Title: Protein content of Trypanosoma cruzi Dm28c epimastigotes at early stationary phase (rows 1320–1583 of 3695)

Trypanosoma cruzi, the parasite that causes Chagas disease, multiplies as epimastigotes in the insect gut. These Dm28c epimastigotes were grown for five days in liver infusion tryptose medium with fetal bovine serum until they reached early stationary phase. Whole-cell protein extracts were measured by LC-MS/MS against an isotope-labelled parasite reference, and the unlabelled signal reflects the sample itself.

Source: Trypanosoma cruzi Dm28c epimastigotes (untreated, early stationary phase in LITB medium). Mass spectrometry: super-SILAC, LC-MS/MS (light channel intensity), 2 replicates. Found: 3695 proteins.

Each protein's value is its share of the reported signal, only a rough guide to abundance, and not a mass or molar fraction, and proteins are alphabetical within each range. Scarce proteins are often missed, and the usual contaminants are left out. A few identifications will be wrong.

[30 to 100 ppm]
gene_name	protein
TCDM_00039	Uncharacterized protein
TCDM_00044	HAD-superfamily subfamily IIA hydrolase
TCDM_00064	Non-canonical E2 ubiquitin-conjugating enzyme C-terminal domain-containing protein
TCDM_00155	ATP-dependent RNA helicase
TCDM_00161	CFAP410 C-terminal domain-containing protein
TCDM_00183	Present in the outer mitochondrial membrane proteome 7
TCDM_00231	Acyl-CoA dehydrogenase
TCDM_00269	SET domain-containing protein
TCDM_00277	Vacuolar protein sorting-associated protein 4
TCDM_00287	Uncharacterized protein
TCDM_00314	Uncharacterized protein
TCDM_00368	MP99
TCDM_00370	Arginine N-methyltransferase
TCDM_00414	Cilia- and flagella-associated protein 58 central coiled coil domain-containing protein
TCDM_00439	Vacuolar protein 8
TCDM_00461	Intraflagellar transport protein 140
TCDM_00470	Uncharacterized protein
TCDM_00498	J domain-containing protein
TCDM_00532	Calcyphosin
TCDM_00555	IQ calmodulin-binding protein
TCDM_00573	RNA helicase
TCDM_00590	Cell cycle sequence binding phosphoprotein (RBP45)
TCDM_00596	Acidocalcisomal pyrophosphatase
TCDM_00683	MIF4G domain-containing protein
TCDM_00710	Protein transport protein Sec31
TCDM_00749	RNA-binding protein 38
TCDM_00752	SUI1 domain-containing protein
TCDM_00823	Aldo/keto reductase
TCDM_00871	Ethanolamine phosphotransferase
TCDM_00877	E3 ubiquitin-protein ligase listerin
TCDM_00985	Uncharacterized protein
TCDM_01047	Enkurin domain-containing protein
TCDM_01133	Uncharacterized protein
TCDM_01174	Mitogen-activated protein kinase
TCDM_01186	Putative Mitochondrial elongation factor G
TCDM_01192	Protein phosphatase 2C
TCDM_01271	RRM domain-containing protein
TCDM_01274	Nicalin
TCDM_01290	60S ribosomal export protein NMD3
TCDM_01302	Uncharacterized protein
TCDM_01331	Cilia- and flagella-associated protein 61 N-terminal domain-containing protein
TCDM_01341	Transmembrane protein
TCDM_01414	HYDIN/VesB/CFA65-like Ig-like domain-containing protein
TCDM_01439	Epsilon-adaptin
TCDM_01440	Flavoprotein domain-containing protein
TCDM_01491	RNA-binding protein
TCDM_01526	Rac serine-threonine kinase
TCDM_01538	Tubulin tyrosine ligase
TCDM_01562	Uncharacterized protein
TCDM_01584	UDP-galactose 4-epimerase
TCDM_01592	Uncharacterized protein
TCDM_01640	SAM domain-containing protein
TCDM_01708	Electron transfer flavoprotein-ubiquinone oxidoreductase
TCDM_01800	NAD(P)-binding domain-containing protein
TCDM_01832	Deoxyuridine triphosphatase
TCDM_01857	Serine-threonine dehydratase
TCDM_01909	Uncharacterized protein
TCDM_02024	SUI1 domain-containing protein
TCDM_02057	Tetratricopeptide repeat domain 39B
TCDM_02059	Dynein regulatory complex subunit 3
TCDM_02063	Protein kinase
TCDM_02079	Uncharacterized protein
TCDM_02138	Uncharacterized protein
TCDM_02187	Vacuolar protein sorting-associated protein
TCDM_02218	Uncharacterized protein
TCDM_02263	Enoyl-CoA hydratase/isomerase domain-containing protein
TCDM_02281	Short-chain dehydrogenase
TCDM_02319	Uncharacterized protein
TCDM_02347	Trans-sialidase
TCDM_02383	TOG domain-containing protein
TCDM_02513	Ankyrin
TCDM_02585	Uncharacterized protein
TCDM_02587	Uncharacterized protein
TCDM_02623	Uncharacterized protein
TCDM_02626	Uncharacterized protein
TCDM_02732	Zinc-ribbon domain-containing protein
TCDM_02792	Nucleoside diphosphate kinase
TCDM_02802	HRDC domain-containing protein
TCDM_02854	Uncharacterized protein
TCDM_02860	RNA-editing substrate-binding complex 8 protein HEAT repeats domain-containing protein
TCDM_02883	PSP1 C-terminal domain-containing protein
TCDM_02888	Uncharacterized protein
TCDM_02937	Selenophosphate synthetase
TCDM_02972	Uncharacterized protein
TCDM_02984	UBX domain-containing protein
TCDM_03043	Uncharacterized protein
TCDM_03061	Uncharacterized protein
TCDM_03122	Putative nucleobase transporter
TCDM_03157	Uncharacterized protein
TCDM_03178	Mucin-associated surface protein (MASP)
TCDM_03300	RNA-binding protein
TCDM_03348	Fumarylacetoacetase-like C-terminal domain-containing protein
TCDM_03408	Methyltransferase type 11 domain-containing protein
TCDM_03424	RNA 3-terminal phosphate cyclase-like protein
TCDM_03438	Uncharacterized protein
TCDM_03462	J domain-containing protein
TCDM_03475	Uncharacterized protein
TCDM_03495	TRUD domain-containing protein
TCDM_03518	AP complex subunit beta
TCDM_03538	Dihydroxyacetone phosphate acyltransferase
TCDM_03579	Uncharacterized protein
TCDM_03694	3-keto-dihydrosphingosine reductase
TCDM_03710	Nuclear lim interactor-interacting factor
TCDM_03821	Cyclin 1
TCDM_03890	Mitochondrial DNA topoisomerase II
TCDM_03898	Uncharacterized protein
TCDM_03960	D-alanyl-glycyl endopeptidase-like protein
TCDM_04024	Malate dehydrogenase
TCDM_04041	Uncharacterized protein
TCDM_04057	Dynein heavy chain coiled coil stalk domain-containing protein
TCDM_04063	ENTH domain-containing protein
TCDM_04145	Endomembrane protein
TCDM_04160	Uncharacterized protein
TCDM_04173	ATP synthase
TCDM_04237	Uncharacterized protein
TCDM_04253	Amino acid transporter
TCDM_04276	Cyclic nucleotide-binding domain-containing protein
TCDM_04281	Uncharacterized protein
TCDM_04324	Uncharacterized protein
TCDM_04334	Uncharacterized protein
TCDM_04359	Uncharacterized protein
TCDM_04368	Mitochondrial DNA polymerase beta-PAK
TCDM_04429	Exportin 1
TCDM_04436	Kinetoplast polyadenylation/uridylation factor 2
TCDM_04489	Uncharacterized protein
TCDM_04533	Leucine-rich repeat protein
TCDM_04568	EF-hand domain-containing protein
TCDM_04578	Putative dynein heavy chain
TCDM_04583	VPS37 C-terminal domain-containing protein
TCDM_04619	BAR domain-containing protein
TCDM_04636	CHAT domain-containing protein
TCDM_04686	Tetratricopeptide repeat protein 18
TCDM_04757	Membrane-bound acid phosphatase 2
TCDM_04762	Uncharacterized protein
TCDM_04809	Serine carboxypeptidase S28
TCDM_04821	Uncharacterized protein
TCDM_04840	ubiquitinyl hydrolase 1
TCDM_04842	ubiquitinyl hydrolase 1
TCDM_04894	Putative guanylate kinase
TCDM_05030	Uncharacterized protein
TCDM_05154	Organic solute carrier partner 1
TCDM_05241	Swiss Army Knife RNA repair protein HAD domain-containing protein
TCDM_05259	Pumilio/PUF RNA binding protein 2
TCDM_05315	Peroxisome assembly protein
TCDM_05435	Uncharacterized protein
TCDM_05446	Enoyl-CoA hydratase/Enoyl-CoA isomerase/3-hydroxyacyl-CoA dehydrogenase
TCDM_05468	Uncharacterized protein
TCDM_05566	Nucleolar protein
TCDM_05596	Uncharacterized protein
TCDM_05642	Uncharacterized protein
TCDM_05651	Cytochrome c oxidase assembly factor
TCDM_05731	Uncharacterized protein
TCDM_05827	CCR4-NOT transcription complex subunit 2
TCDM_05839	Uncharacterized protein
TCDM_05872	Uncharacterized protein
TCDM_05879	Uncharacterized protein
TCDM_05992	Elks delta-like protein
TCDM_06099	Mucin-associated surface protein (MASP)
TCDM_06112	ABC transporter
TCDM_06118	RNA-editing substrate-binding complex 5 protein domain-containing protein
TCDM_06190	Dymeclin
TCDM_06219	DNA-damage inducible protein DDI1-like protein
TCDM_06223	Heat shock protein 70 (Hsp70)
TCDM_06286	Zn-finger protein
TCDM_06297	Endosomal integral membrane protein
TCDM_06403	Eukaryotic translation initiation factor
TCDM_06414	Splicing factor 3B subunit 1
TCDM_06419	Uncharacterized protein
TCDM_06426	Cytochrome oxidase assembly protein
TCDM_06535	Uncharacterized protein
TCDM_06675	Serine carboxypeptidase S28
TCDM_06694	Calpain-like cysteine peptidase
TCDM_06710	Uncharacterized protein
TCDM_06711	Uncharacterized protein
TCDM_06812	Very-long-chain (3R)-3-hydroxyacyl-[acyl-carrier protein] dehydratase hpo-8
TCDM_06816	Nucleoporin
TCDM_06902	Leucine-rich repeat protein
TCDM_06942	Uncharacterized protein
TCDM_07005	Uncharacterized protein
TCDM_07058	DUF4139 domain-containing protein
TCDM_07080	Bms1-type G domain-containing protein
TCDM_07127	Deoxyhypusine hydroxylase
TCDM_07129	Importin N-terminal domain-containing protein
TCDM_07148	HEAT repeat-containing protein 1
TCDM_07163	Signal recognition particle receptor subunit beta
TCDM_07170	CCHC-type domain-containing protein
TCDM_07197	GTP-binding elongation factor Tu family
TCDM_07200	Transcription elongation factor-like protein
TCDM_07302	Mitochondrial ATP-dependent zinc metallopeptidase
TCDM_07447	Uncharacterized protein
TCDM_07463	Long-chain-fatty-acid-CoA ligase
TCDM_07478	Poly [ADP-ribose] polymerase
TCDM_07681	C2 NT-type domain-containing protein
TCDM_07797	Dihydrolipoamide dehydrogenase
TCDM_07910	Protein kinase
TCDM_07946	Growth arrest-specific protein 8 domain-containing protein
TCDM_08026	Vesicular-fusion ATPase-like protein
TCDM_08044	Translation initiation factor eIF2B delta subunit
TCDM_08074	DNA-(apurinic or apyrimidinic site) lyase
TCDM_08105	MPN domain-containing protein
TCDM_08271	Delta-4 fatty acid desaturase
TCDM_08331	ABC transporter
TCDM_08397	Uncharacterized protein
TCDM_08459	4-oxalocrotonate decarboxylase
TCDM_08462	PDZ domain-containing protein
TCDM_08480	N-acetyltransferase B complex (NatB) non catalytic subunit
TCDM_08485	Uncharacterized protein
TCDM_08552	UDP-Gal or UDP-GlcNAc-dependent glycosyltransferase
TCDM_08564	Uncharacterized protein
TCDM_08574	Squalene synthase
TCDM_08593	Dynein regulatory complex subunit 2
TCDM_08595	Uncharacterized protein
TCDM_08596	Uncharacterized protein
TCDM_08628	Serine/threonine protein phosphatase
TCDM_08660	Uncharacterized protein
TCDM_08668	Uncharacterized protein
TCDM_08680	Trichohyalin-plectin-homology domain-containing protein
TCDM_08788	ATPase
TCDM_08801	C2HC/C3H-type domain-containing protein
TCDM_08869	Retrotransposon hot spot (RHS) protein
TCDM_08877	Adenylate kinase
TCDM_08984	Pre-mRNA-processing factor 19
TCDM_09020	Kinesin-like protein
TCDM_09109	Retrotransposon hot spot (RHS) protein
TCDM_09240	Uncharacterized protein
TCDM_09335	ATP-dependent chaperone
TCDM_09440	Poly(A) export protein
TCDM_09646	Uncharacterized protein
TCDM_10002	Retrotransposon hot spot (RHS) protein
TCDM_10114	Thioesterase
TCDM_10131	Uncharacterized protein
TCDM_10143	ATP-dependent zinc metallopeptidase
TCDM_10404	Uncharacterized protein
TCDM_10686	Uncharacterized protein
TCDM_10827	Amino acid transporter
TCDM_10892	Retrotransposon hot spot (RHS) protein
TCDM_11024	Retrotransposon hot spot (RHS) protein
TCDM_11088	Calmodulin
TCDM_11172	Retrotransposon hot spot (RHS) protein
TCDM_11268	Uncharacterized protein
TCDM_11580	Retrotransposon hot spot (RHS) protein
TCDM_11641	Retrotransposon hot spot protein (RHS)
TCDM_11671	Uncharacterized protein
TCDM_12000	Glutaredoxin domain-containing protein
TCDM_13127	Retrotransposon hot spot protein (RHS)
TCDM_13463	Retrotransposon hot spot (RHS) protein
TCDM_13764	Uncharacterized protein
TCDM_13796	Transcription initiation protein
TCDM_13844	Mucin-associated surface protein (MASP)
TCDM_13861	Uncharacterized protein
TCDM_13869	MIF4G domain-containing protein
TCDM_13978	Translation machinery associated TMA7
TCDM_13996	Uncharacterized protein
TCDM_14062	CS domain-containing protein
TCDM_14065	Kinetoplast-associated protein
TCDM_14153	Small nuclear ribonucleoprotein
TCDM_14193	Uncharacterized protein
TCDM_14203	Eukaryotic translation initiation factor 4E type 6
TCDM_14226	Small nuclear ribonucleoprotein SmD2
TCDM_14244	Poly-zinc finger protein 2
TCDM_14281	Dynein light chain
TCDM_14397	GAF domain-containing protein
TCDM_14447	Right handed beta helix domain-containing protein
TCDM_14519	ADP-ribosylation factor